# GUSB (Uncharacterized protein) in Gallus gallus

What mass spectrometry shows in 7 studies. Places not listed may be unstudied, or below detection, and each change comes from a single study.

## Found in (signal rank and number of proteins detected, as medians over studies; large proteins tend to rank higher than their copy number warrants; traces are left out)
liver  rank 910 of 5300 (1 study)
bursa of Fabricius (Gallus gallus with Reticuloendotheliosis virus)  rank 1800 of 5600 (1 study)
DT40 cells  rank 2100 of 5100 (2 studies, 1600 to 2500)
brain  rank 2500 of 6300 (1 study)
chondrogenic micromass culture  rank 2800 of 5900 (1 study)

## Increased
day 15 vs day 1 of chondrogenic culture — chondrogenic micromass cultures from chicken embryonic limb bud chondroprogenitor cells — 7.7× (n=3)
day 6 vs day 1 of chondrogenic culture — chondrogenic micromass cultures from chicken embryonic limb bud chondroprogenitor cells — 4.6× (n=3)

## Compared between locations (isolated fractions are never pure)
migrasomes (collagen) vs cell body — Gallus gallus embryo cells — 2.1× higher (n=3)
migrasomes (trypsin) vs cell body — Gallus gallus embryo cells — 2× higher (n=2)